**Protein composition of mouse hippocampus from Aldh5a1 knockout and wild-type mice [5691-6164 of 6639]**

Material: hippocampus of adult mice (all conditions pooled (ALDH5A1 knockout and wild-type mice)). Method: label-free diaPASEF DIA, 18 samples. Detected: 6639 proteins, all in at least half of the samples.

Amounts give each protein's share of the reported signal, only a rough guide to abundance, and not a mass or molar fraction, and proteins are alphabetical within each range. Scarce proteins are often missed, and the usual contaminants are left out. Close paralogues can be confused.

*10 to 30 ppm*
- 4933427D14Rik, RIKEN cDNA 4933427D14 gene
- Abcc1, Multidrug resistance-associated protein 1
- Abcc8, ATP-binding cassette sub-family C member 8
- Abhd17c, Alpha/beta hydrolase domain-containing protein 17C
- Ablim3, Actin-binding LIM protein 3
- Abtb3, Ankyrin repeat- and BTB/POZ domain-containing protein 3
- Acot8, Acyl-coenzyme A thioesterase 8
- Adam9, Disintegrin and metalloproteinase domain-containing protein 9
- Adcy5, Adenylate cyclase type 5
- Aff4, AF4/FMR2 family member 4
- Aif1, Allograft inflammatory factor 1
- Akap8, A-kinase anchor protein 8
- Akap8l, A-kinase anchor protein 8-like
- Aldh1a2, Retinal dehydrogenase 2
- Aldh3b1, Aldehyde dehydrogenase family 3 member B1
- Alkbh8, tRNA (carboxymethyluridine(34)-5-O)-methyltransferase ALKBH8
- Amz2, Archaemetzincin-2
- Ankib1, Ankyrin repeat and IBR domain-containing protein 1
- Ankrd34b, Ankyrin repeat domain-containing protein 34B
- Ankrd50, Ankyrin repeat domain 50
- Anks1a, Ankyrin repeat and SAM domain-containing protein 1A
- Ano10, Anoctamin-10
- Ano6, Anoctamin-6
- Antkmt, Adenine nucleotide translocase lysine N-methyltransferase
- Ap1ar, Adaptor-related protein complex 1 associated regulatory protein
- Ap4e1, AP-4 complex subunit epsilon-1
- Arap2, Arf-GAP with Rho-GAP domain, ANK repeat and PH domain-containing protein 2
- Arhgap17, Rho GTPase-activating protein 17
- Arhgef1, Rho guanine nucleotide exchange factor 1
- Arid1a, AT-rich interactive domain-containing protein 1A
- Arid2, AT-rich interactive domain-containing protein 2
- Arl13b, ADP-ribosylation factor-like protein 13B
- Arl2bp, ADP-ribosylation factor-like protein 2-binding protein
- Arl6ip4, ADP-ribosylation factor-like protein 6-interacting protein 4
- Asb1, Ankyrin repeat and SOCS box protein 1
- Ascc2, Activating signal cointegrator 1 complex subunit 2
- Asph, Aspartyl/asparaginyl beta-hydroxylase
- Atg13, Autophagy-related protein 13
- Atp11a, Phospholipid-transporting ATPase IH
- B3galt6, Beta-1,3-galactosyltransferase 6
- Bbs9, Protein PTHB1
- Bckdk, Branched-chain alpha-ketoacid dehydrogenase kinase
- Bicd1, Protein bicaudal D homolog 1
- Bloc1s4, Biogenesis of lysosome-related organelles complex 1 subunit 4
- Ca1, Carbonic anhydrase 1
- Ca10, Carbonic anhydrase-related protein 10
- Camta2, Calmodulin-binding transcription activator 2
- Carmil1, F-actin-uncapping protein LRRC16A
- Carmil3, Capping protein, Arp2/3 and myosin-I linker protein 3
- Casp6, Caspase-6
- Cast, Calpastatin
- Ccdc97, Coiled-coil domain-containing protein 97
- Cd2ap, CD2-associated protein
- Cdh9, Cadherin-9
- Cdk5r1, Cyclin-dependent kinase 5 activator 1
- Cdk5rap3, CDK5 regulatory subunit-associated protein 3
- Cdkn2c, Cyclin-dependent kinase 4 inhibitor C
- Cerk, Ceramide kinase
- Chrm3, Muscarinic acetylcholine receptor M3
- Ciao2a, Cytosolic iron-sulfur assembly component 2A
- Clec2l, C-type lectin domain family 2 member L
- Clip4, CAP-Gly domain-containing linker protein 4
- Clstn2, Calsyntenin-2
- Cnot11, CCR4-NOT transcription complex subunit 11
- Cnot6l, CCR4-NOT transcription complex subunit 6-like
- Cpeb4, Cytoplasmic polyadenylation element-binding protein 4
- Creld2, Protein disulfide isomerase Creld2
- Cry2, Cryptochrome-2
- Csrp2, Cysteine and glycine-rich protein 2
- Ctc1, CST complex subunit CTC1
- Ctu1, Cytoplasmic tRNA 2-thiolation protein 1
- Ctu2, Cytoplasmic tRNA 2-thiolation protein 2
- Cuedc1, CUE domain-containing protein 1
- Cutc, Copper homeostasis protein cutC homolog
- Cxxc1, CXXC-type zinc finger protein 1
- Cyb5r4, Cytochrome b5 reductase 4
- Cyp20a1, Cytochrome P450 20A1
- Cyp4x1, Cytochrome P450 4X1
- Dact3, Dapper homolog 3
- Dcaf11, DDB1- and CUL4-associated factor 11
- Dennd5b, DENN domain-containing protein 5B
- Depdc5, GATOR1 complex protein DEPDC5
- Derpc, Decreased expression in renal and prostate cancer protein
- Des, Desmin
- Dnajc16, DnaJ homolog subfamily C member 16
- Dnajc24, DnaJ homolog subfamily C member 24
- Dstyk, Dual serine/threonine and tyrosine protein kinase
- Dtd2, D-aminoacyl-tRNA deacylase 2
- Dync2h1, Cytoplasmic dynein 2 heavy chain 1
- Dync2i2, Cytoplasmic dynein 2 intermediate chain 2
- Dzip3, E3 ubiquitin-protein ligase DZIP3
- Ears2, Nondiscriminating glutamyl-tRNA synthetase EARS2, mitochondrial
- Ebag9, Receptor-binding cancer antigen expressed on SiSo cells
- Edil3, EGF-like repeat and discoidin I-like domain-containing protein 3
- Eepd1, Endonuclease/exonuclease/phosphatase family domain-containing protein 1
- Ei24, Etoposide-induced protein 2.4
- Elapor1, Endosome/lysosome-associated apoptosis and autophagy regulator 1
- Eml6, Echinoderm microtubule-associated protein-like 6
- Engase, Cytosolic endo-beta-N-acetylglucosaminidase
- Entrep2, Protein ENTREP2
- Epha6, Ephrin type-A receptor 6
- Ephx4, Epoxide hydrolase 4
- Eps15, Epidermal growth factor receptor substrate 15
- Erap1, Endoplasmic reticulum aminopeptidase 1
- Esyt1, Extended synaptotagmin-1
- Exosc1, Exosome complex component CSL4
- Exosc5, Exosome complex component RRP46
- F11r, Junctional adhesion molecule A
- Fam171b, Protein FAM171B
- Fbxw11, F-box/WD repeat-containing protein 11
- Fbxw9, F-box/WD repeat-containing protein 9
- Fchsd2, F-BAR and double SH3 domains protein 2
- Fhip2b, FHF complex subunit HOOK-interacting protein 2B
- Fndc3a, Fibronectin type-III domain-containing protein 3A
- Focad, Focadhesin
- Frs2, Fibroblast growth factor receptor substrate 2
- Frs3, Fibroblast growth factor receptor substrate 3
- Fuca1, Tissue alpha-L-fucosidase
- Fuca2, Plasma alpha-L-fucosidase
- Gab1, GRB2-associated-binding protein 1
- Galnt16, Polypeptide N-acetylgalactosaminyltransferase 16
- Gc, Vitamin D-binding protein
- Gcc2, GRIP and coiled-coil domain-containing protein 2
- Gga2, ADP-ribosylation factor-binding protein GGA2
- Ghitm, Growth hormone-inducible transmembrane protein
- Gjc3, Gap junction gamma-3 protein
- Glra2, Glycine receptor subunit alpha-2
- Gls2, Glutaminase liver isoform, mitochondrial
- Gm29609, General transcription factor 3C polypeptide 2
- Golga1, Golgin subfamily A member 1
- Golga5, Golgin subfamily A member 5
- Gpam, Glycerol-3-phosphate acyltransferase 1, mitochondrial
- Gpat4, Glycerol-3-phosphate acyltransferase 4
- Gramd1a, Protein Aster-A
- Gramd4, GRAM domain-containing protein 4
- Grik5, Glutamate receptor ionotropic, kainate 5
- Gse1, Genetic suppressor element 1
- Gtpbp8, GTP-binding protein 8
- Hacd2, Very-long-chain (3R)-3-hydroxyacyl-CoA dehydratase 2
- Hace1, E3 ubiquitin-protein ligase HACE1
- Heatr3, HEAT repeat-containing protein 3
- Hectd1, E3 ubiquitin-protein ligase
- Herc2, E3 ubiquitin-protein ligase HERC2
- Herc3, Hect domain and RLD 3
- Hgh1, Protein HGH1 homolog
- Higd1a, HIG1 domain family member 1A, mitochondrial
- Hs2st1, Heparan sulfate 2-O-sulfotransferase 1
- Igf1r, Insulin-like growth factor 1 receptor
- Ighmbp2, DNA-binding protein SMUBP-2
- Igkc, Immunoglobulin kappa constant
- Il1rap, Interleukin-1 receptor accessory protein
- Inpp4b, phosphatidylinositol-3,4-bisphosphate 4-phosphatase
- Inpp5k, Inositol polyphosphate 5-phosphatase K
- Insr, Insulin receptor
- Ints11, Integrator complex subunit 11
- Ints5, Integrator complex subunit 5
- Iqcb1, IQ calmodulin-binding motif-containing protein 1
- Irs1, Insulin receptor substrate 1
- Islr, Immunoglobulin superfamily containing leucine-rich repeat protein
- Itga1, Integrin alpha-1
- Itga7, Integrin alpha-7
- Iws1, Protein IWS1 homolog
- Jak1, Tyrosine-protein kinase
- Jakmip3, Janus kinase and microtubule-interacting protein 3
- Jph1, Junctophilin-1
- Kank4, KN motif and ankyrin repeat domain-containing protein 4
- Kcnj11, ATP-sensitive inward rectifier potassium channel 11
- Kcnj4, Inward rectifier potassium channel 4
- Kcnq5, Potassium voltage-gated channel subfamily KQT member 5
- Kctd2, Potassium channel tetramerisation domain containing 2
- Kctd8, BTB/POZ domain-containing protein KCTD8
- Kdm3b, Lysine-specific demethylase 3B
- Keap1, Kelch-like ECH-associated protein 1
- Kifc2, Kinesin-like protein
- Klhl26, Kelch-like protein 26
- Klhl3, Kelch-like protein 3
- Kng1, Kininogen-1
- Kptn, KICSTOR complex protein kaptin
- Krit1, Krev interaction trapped protein 1
- Lama4, Laminin subunit alpha-4
- Las1l, Ribosomal biogenesis protein LAS1L
- Lgals3, Galectin-3
- Lifr, Leukemia inhibitory factor receptor
- Lingo3, Leucine-rich repeat and immunoglobulin-like domain-containing nogo receptor-interacting protein 3
- Lipe, Hormone-sensitive lipase
- Lrch1, Leucine-rich repeat and calponin homology domain-containing protein 1
- Lrrc58, Leucine-rich repeat-containing protein 58
- Lrrc8b, Volume-regulated anion channel subunit LRRC8B
- Lsp1, Lymphocyte-specific protein 1
- Man2a2, Alpha-mannosidase 2x
- Man2b2, Epididymis-specific alpha-mannosidase
- Map2k5, Dual specificity mitogen-activated protein kinase kinase 5
- Map4k2, Mitogen-activated protein kinase kinase kinase kinase 2
- Mbd2, Methyl-CpG-binding domain protein 2
- Mbd3, Methyl-CpG-binding domain protein 3
- Mcf2l, Guanine nucleotide exchange factor DBS
- Mcmbp, Mini-chromosome maintenance complex-binding protein
- Mcub, Calcium uniporter regulatory subunit MCUb, mitochondrial
- Med24, Mediator of RNA polymerase II transcription subunit 24
- Med28, Mediator of RNA polymerase II transcription subunit 28
- Med29, Mediator of RNA polymerase II transcription subunit 29
- Mef2c, Myocyte-specific enhancer factor 2C
- Megf8, Multiple epidermal growth factor-like domains protein 8
- Mest, Mesoderm-specific transcript protein
- Mettl13, eEF1A lysine and N-terminal methyltransferase
- Mettl3, N(6)-adenosine-methyltransferase catalytic subunit METTL3
- Mfsd10, Major facilitator superfamily domain-containing protein 10
- Mical1, [F-actin]-monooxygenase MICAL1
- Micos10, MICOS complex subunit Mic10
- Mief1, Mitochondrial dynamics protein MID51
- Morf4l1, Mortality factor 4-like protein 1
- Mrpl51, Large ribosomal subunit protein mL51
- Mrps33, Small ribosomal subunit protein mS33
- Msh2, DNA mismatch repair protein Msh2
- Mtif3, Translation initiation factor IF-3, mitochondrial
- Mtmr10, Myotubularin-related protein 10
- Mtmr3, Phosphatidylinositol-3,5-bisphosphate 3-phosphatase MTMR3
- Mtrf1, Peptide chain release factor 1, mitochondrial
- Mug1, Murinoglobulin-1
- Mvp, Major vault protein
- Myl12a, Myosin, light chain 12A, regulatory, non-sarcomeric
- Mylk, Myosin light chain kinase, smooth muscle
- Myo5b, Unconventional myosin-Vb
- Myo9a, Unconventional myosin-IXa
- Myof, Myoferlin
- Narf, Nuclear prelamin A recognition factor
- Nat10, RNA cytidine acetyltransferase
- Nav3, Neuron navigator 3
- Ncor1, Nuclear receptor corepressor 1
- Nek7, Serine/threonine-protein kinase Nek7
- Nelfb, Negative elongation factor B
- Nelfe, Negative elongation factor E
- Nkiras2, NF-kappa-B inhibitor-interacting Ras-like protein 2
- Nmnat2, Nicotinamide/nicotinic acid mononucleotide adenylyltransferase 2
- Nob1, RNA-binding protein NOB1
- Nos1ap, Carboxyl-terminal PDZ ligand of neuronal nitric oxide synthase protein
- Npc1, NPC intracellular cholesterol transporter 1
- Nphp4, Nephrocystin-4
- Npr2, Atrial natriuretic peptide receptor 2
- Nr2f1, COUP transcription factor 1
- Nt5e, 5'-nucleotidase
- Ntan1, Protein N-terminal asparagine amidohydrolase
- Nuak1, NUAK family SNF1-like kinase 1
- Nubp2, Cytosolic Fe-S cluster assembly factor NUBP2
- Nudt12, NAD-capped RNA hydrolase NUDT12
- Nudt18, 8-oxo-dGDP phosphatase NUDT18
- Numa1, Nuclear mitotic apparatus protein 1
- Nup107, Nuclear pore complex protein Nup107
- Nxph1, Neurexophilin-1
- Oprm1, Mu-type opioid receptor
- Os9, Protein OS-9
- Otub2, Ubiquitin thioesterase OTUB2
- P0C913, Overexpressed in colon carcinoma 1 protein homolog
- P2rx7, P2X purinoceptor 7
- Pank2, Pantothenate kinase 2, mitochondrial
- Pank4, 4'-phosphopantetheine phosphatase
- Panx2, Pannexin-2
- Papola, Poly(A) polymerase alpha
- Patl1, Protein PAT1 homolog 1
- Pbrm1, Protein polybromo-1
- Pcbp4, Poly(rC)-binding protein 4
- Pde8b, Phosphodiesterase
- Phactr4, Phosphatase and actin regulator 4
- Phf10, PHD finger protein 10
- Phlpp2, PH domain leucine-rich repeat-containing protein phosphatase 2
- Phyh, Phytanoyl-CoA dioxygenase, peroxisomal
- Pik3c2a, Phosphatidylinositol 4-phosphate 3-kinase C2 domain-containing subunit alpha
- Pir, Pirin
- Pja1, E3 ubiquitin-protein ligase Praja-1
- Pkn1, Serine/threonine-protein kinase N1
- Plaat3, Phospholipase A and acyltransferase 3
- Plcb4, 1-phosphatidylinositol 4,5-bisphosphate phosphodiesterase
- Plcd4, 1-phosphatidylinositol 4,5-bisphosphate phosphodiesterase delta-4
- Pld1, Phospholipase
- Pmch, Pro-MCH
- Pogz, Pogo transposable element with ZNF domain
- Polr1c, DNA-directed RNA polymerases I and III subunit RPAC1
- Polr2a, DNA-directed RNA polymerase II subunit RPB1
- Polr2i, DNA-directed RNA polymerase II subunit RPB9
- Polr2j, DNA-directed RNA polymerase II subunit RPB11
- Polr2m, DNA-directed RNA polymerase II subunit GRINL1A
- Polr3a, DNA-directed RNA polymerase subunit
- Pon1, Serum paraoxonase/arylesterase 1
- Ppil2, RING-type E3 ubiquitin-protein ligase PPIL2
- Prickle1, Prickle-like protein 1
- Prpf38b, Pre-mRNA-splicing factor 38B
- Prrc2b, Proline-rich coiled-coil 2B
- Prrc2c, Protein PRRC2C
- Psen1, Presenilin-1
- Psme4, Proteasome activator complex subunit 4
- Ptar1, Protein prenyltransferase alpha subunit repeat containing 1
- Ptdss1, Phosphatidylserine synthase 1
- Ptp4a3, Protein tyrosine phosphatase type IVA 3
- Ptprk, Receptor-type tyrosine-protein phosphatase kappa
- Pus1, Pseudouridylate synthase 1 homolog
- Pxn, Paxillin
- Q32M26, Uncharacterized protein C11orf87 homolog
- Q91WE4, UPF0729 protein C18orf32 homolog
- Rab40c, Ras-related protein Rab-40C
- Radil, Ras-associating and dilute domain-containing protein
- Ralgps1, Ras-specific guanine nucleotide-releasing factor RalGPS1
- Rars2, Probable arginine--tRNA ligase, mitochondrial
- Raver1, Ribonucleoprotein PTB-binding 1
- Rb1cc1, RB1-inducible coiled-coil protein 1
- Rbck1, RanBP-type and C3HC4-type zinc finger-containing protein 1
- Rbm22, Pre-mRNA-splicing factor RBM22
- Rbm26, RNA-binding protein 26
- Rbm5, RNA-binding protein 5
- Rbmxl1, RNA binding motif protein, X-linked-like-1
- Rcor3, REST corepressor 3
- Reln, Reelin
- Retreg2, Reticulophagy regulator 2
- Rfk, Riboflavin kinase
- Rgs12, Regulator of G-protein signaling 12
- Rgs20, Regulator of G-protein signaling 20
- Rgs3, Regulator of G-protein signaling 3
- Rictor, Rapamycin-insensitive companion of mTOR
- Rims4, Regulating synaptic membrane exocytosis protein 4
- Rint1, RAD50-interacting protein 1
- Rlig1, RNA ligase 1
- Rnaset2a/Rnaset2b, Ribonuclease T2-A
- Rnd2, Rho-related GTP-binding protein RhoN
- Rnf115, E3 ubiquitin-protein ligase RNF115
- Rnf40, E3 ubiquitin-protein ligase BRE1B
- Rngtt, mRNA-capping enzyme
- Rpe, Ribulose-phosphate 3-epimerase
- Rpgr, X-linked retinitis pigmentosa GTPase regulator
- Rprd2, Regulation of nuclear pre-mRNA domain-containing protein 2
- Rpusd3, Mitochondrial mRNA pseudouridine synthase Rpusd3
- Rragb, Ras-related GTP-binding protein B
- Rtkn, Rhotekin
- Rundc3b, RUN domain-containing protein 3B
- S100a11, Protein S100-A11
- Samd4b, Sterile alpha motif domain containing 4B
- Sart1, U4/U6.U5 tri-snRNP-associated protein 1
- Scaf1, Splicing factor, arginine/serine-rich 19
- Scd2, Stearoyl-CoA desaturase 2
- Scly, Selenocysteine lyase
- Scn1a, Sodium channel protein type 1 subunit alpha
- Sec14l1, SEC14-like protein 1
- Serinc5, Serine incorporator 5
- Serpinb1a, Leukocyte elastase inhibitor A
- Sgsm2, Small G protein signaling modulator 2
- Sh3bp4, SH3 domain-binding protein 4
- Shf, Src homology 2 domain containing F
- Shpk, Sedoheptulokinase
- Sike1, Suppressor of IKBKE 1
- Sin3b, Paired amphipathic helix protein Sin3b
- Skic3, Superkiller complex protein 3
- Slc15a2, Solute carrier family 15 member 2
- Slc25a32, Solute carrier family 25 member 32
- Slc25a35, Solute carrier family 25 member 35
- Slc30a10, Calcium/manganese antiporter SLC30A10
- Slc30a7, Zinc transporter 7
- Slc6a2, Sodium-dependent noradrenaline transporter
- Slc9a7, Sodium/hydrogen exchanger 7
- Slco3a1, Solute carrier organic anion transporter family member 3A1
- Smad1, Mothers against decapentaplegic homolog 1
- Smarca4, SWI/SNF related, matrix associated, actin dependent regulator of chromatin, subfamily a, member 4
- Smg5, Nonsense-mediated mRNA decay factor SMG5
- Smg8, Nonsense-mediated mRNA decay factor SMG8
- Smyd3, Histone-lysine N-methyltransferase SMYD3
- Sod3, Extracellular superoxide dismutase [Cu-Zn]
- Sowahc, Ankyrin repeat domain-containing protein SOWAHC
- Spta1, Spectrin alpha chain, erythrocytic 1
- Sqle, Squalene monooxygenase
- Srpk1, SRSF protein kinase 1
- Ssh2, Protein phosphatase Slingshot homolog 2
- Ssx2ip, Afadin- and alpha-actinin-binding protein
- Stat2, Signal transducer and activator of transcription 2
- Stn1, CST complex subunit STN1
- Sts, Steryl-sulfatase
- Sun2, SUN domain-containing protein 2
- Supt5h, Transcription elongation factor SPT5
- Syndig1, Synapse differentiation-inducing gene protein 1
- Szrd1, SUZ RNA-binding domain-containing
- Szt2, KICSTOR complex protein SZT2
- Tab2, TGF-beta-activated kinase 1 and MAP3K7-binding protein 2
- Taf6l, TAF6-like RNA polymerase II p300/CBP-associated factor-associated factor 65 kDa subunit 6L
- Tamalin, General receptor for phosphoinositides 1-associated scaffold protein
- Tbc1d20, TBC1 domain family member 20
- Tbc1d22a, TBC1 domain family member 22A
- Tbl1x, F-box-like/WD repeat-containing protein TBL1X
- Tbl3, Transducin beta-like protein 3
- Tcof1, Treacle protein
- Tdrp, Testis development-related protein
- Tefm, Transcription elongation factor, mitochondrial
- Telo2, Telomere length regulation protein TEL2 homolog
- Terf2, Telomeric repeat-binding factor 2
- Terf2ip, Telomeric repeat-binding factor 2-interacting protein 1
- Tfe3, Transcription factor E3
- Tfip11, Tuftelin-interacting protein 11
- Tgm2, Protein-glutamine gamma-glutamyltransferase 2
- Tgoln1, Trans-Golgi network integral membrane protein 1
- Timm17b, Mitochondrial import inner membrane translocase subunit Tim17-B
- Tm2d2, TM2 domain-containing protein 2
- Tmem229a, Transmembrane protein 229A
- Tmem266, Transmembrane protein 266
- Tmem68, DGAT1/2-independent enzyme synthesizing storage lipids
- Tmem87b, Transmembrane protein 87B
- Tmem9, Proton-transporting V-type ATPase complex assembly regulator TMEM9
- Tnfaip8l2, Tumor necrosis factor alpha-induced protein 8-like protein 2
- Tnk2, Activated CDC42 kinase 1
- Tom1l1, TOM1-like protein 1
- Tox4, TOX high mobility group box family member 4
- Tp53bp2, Apoptosis-stimulating of p53 protein 2
- Tradd, Tumor necrosis factor receptor type 1-associated DEATH domain protein
- Trafd1, TRAF-type zinc finger domain-containing protein 1
- Trak1, Trafficking kinesin-binding protein 1
- Trip11, Thyroid hormone receptor interactor 11
- Trip4, Activating signal cointegrator 1
- Trmt1, tRNA (guanine(26)-N(2))-dimethyltransferase
- Trmt5, tRNA (guanine(37)-N(1))-methyltransferase
- Trmt6, tRNA (adenine(58)-N(1))-methyltransferase non-catalytic subunit TRM6
- Tspan14, Tetraspanin-14
- Ttc8, Tetratricopeptide repeat protein 8
- Ttyh2, Protein tweety homolog 2
- Ubr2, E3 ubiquitin-protein ligase UBR2
- Ubr7, Putative E3 ubiquitin-protein ligase UBR7
- Uck2, Uridine-cytidine kinase 2
- Ugcg, Ceramide glucosyltransferase
- Unk, RING finger protein unkempt homolog
- Usp19, Ubiquitin carboxyl-terminal hydrolase 19
- Usp30, Ubiquitin carboxyl-terminal hydrolase 30
- Usp35, ubiquitinyl hydrolase 1
- Vamp8, Vesicle-associated membrane protein 8
- Vezt, Vezatin
- Vkorc1l1, Vitamin K epoxide reductase complex subunit 1-like protein 1
- Vps37b, Vacuolar protein sorting-associated protein 37B
- Vrk1, Serine/threonine-protein kinase VRK1
- Vrk3, Serine/threonine-protein kinase VRK3
- Vstm2b, V-set and transmembrane domain-containing protein 2B
- Wac, WW domain-containing adapter protein with coiled-coil
- Wdr12, Ribosome biogenesis protein WDR12
- Wdr35, WD repeat-containing protein 35
- Wdr59, GATOR2 complex protein WDR59
- Wdr73, Integrator complex assembly factor WDR73
- Wipi1, WD repeat domain phosphoinositide-interacting protein 1
- Ypel5, Protein yippee-like 5
- Zc3hc1, Zinc finger C3HC-type protein 1
- Zcchc17, Zinc finger CCHC domain-containing protein 17
- Zcchc18, Zinc finger CCHC domain-containing protein 18
- Zfyve19, Abscission/NoCut checkpoint regulator
- Zmat2, Zinc finger matrin-type protein 2
- Zmym3, Zinc finger MYM-type protein 3
- Zmynd11, Zinc finger, MYND domain containing 11
- Zng1, Zinc-regulated GTPase metalloprotein activator 1

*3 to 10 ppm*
- Akap6, A-kinase anchor protein 6
- Bfar, Bifunctional apoptosis regulator
- Cdh15, Cadherin-15
- Clec16a, Protein CLEC16A
- Cntn3, Contactin-3
- Coprs, Coordinator of PRMT5 and differentiation stimulator
- Dcaf1, DDB1- and CUL4-associated factor 1
- Dennd4c, DENN domain-containing protein 4C
- Fcgrt, IgG receptor FcRn large subunit p51
- Flywch1, FLYWCH-type zinc finger-containing protein 1
- Glcci1, Glucocorticoid-induced transcript 1 protein
- H1-2, Histone H1.2
- Ivns1abp, Influenza virus NS1A-binding protein homolog
- Klhl42, Kelch-like protein 42
- Lhfpl3, Lipoma HMGIC fusion partner-like 3
- Lrrn1, Leucine-rich repeat neuronal protein 1
- Mrgbp, MRG/MORF4L-binding protein
- Noa1, Nitric oxide-associated protein 1
- Pcdhb9, Protocadherin beta 9
- Podxl2, Podocalyxin-like protein 2
- Rchy1, RING finger and CHY zinc finger domain-containing protein 1
- Slc5a3, Sodium/myo-inositol cotransporter
- Smg1, Serine/threonine-protein kinase SMG1
- Sumf2, Inactive C-alpha-formylglycine-generating enzyme 2
- Tada3, Transcriptional adapter 3
- Ttc3, E3 ubiquitin-protein ligase TTC3
- Unc80, Protein unc-80 homolog